Title: Rattus norvegicus Scaf11, SR-related CTD-associated factor 11

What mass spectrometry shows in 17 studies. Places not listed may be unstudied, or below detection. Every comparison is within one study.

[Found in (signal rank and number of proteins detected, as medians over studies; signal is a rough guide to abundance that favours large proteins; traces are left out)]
- heart primordium — no. 1600 of 7200 (1 study)
- primitive heart tube — no. 2200 of 7100 (1 study)
- kidney — no. 3400 of 7600 (2 studies, 1400 to 5400)
- atrial cardiomyocytes — no. 2800 of 4400 (1 study)
- R28 cells — no. 2800 of 4200 (1 study)
- spinal cord — no. 3800 of 7100 (1 study)
- NR8383 cells — no. 3600 of 6000 (1 study)
- bone marrow mesenchymal stromal cells — no. 4000 of 7300 (1 study)
- neurointermediate lobe of pituitary — no. 4400 of 7400 (2 studies, 3400 to 5400)
- lung — no. 4600 of 7600 (2 studies, 3400 to 5700)
- cultured neuronal cells — no. 4300 of 6300 (1 study)
- INS-1E cells — no. 5800 of 10000 (1 study)

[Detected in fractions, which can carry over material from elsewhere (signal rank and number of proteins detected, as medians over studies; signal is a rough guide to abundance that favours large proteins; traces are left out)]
- INS-1E cells, nucleus — no. 1600 of 9300 (1 study)

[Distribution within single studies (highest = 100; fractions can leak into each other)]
- fractions of INS-1E cells: nucleus 100, membranes 14, whole 9

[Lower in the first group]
- rat INS-1E insulinoma cells; thapsigargin 200 nM (24 h) vs untreated: 1.3x (n=2)
- membrane-enriched fraction of rat L6 myoblast cell line differentiated into myotubes; 3 days of differentiation vs undifferentiated myoblasts: 1.6x (n=3)
- membrane-enriched fraction of rat L6 myoblast cell line differentiated into myotubes; 7-day myotubes vs undifferentiated myoblasts: 1.6x (n=3)

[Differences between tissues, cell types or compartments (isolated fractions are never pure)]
- Rattus norvegicus INS-1E cells; nucleus vs total lysate: 11x higher (n=3)

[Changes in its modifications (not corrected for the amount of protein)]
- S448 phosphorylation (D4ABH1): differentiated rat L6 myotubes; hyperosmotic stress vs untreated: 1.9x lower (n=3)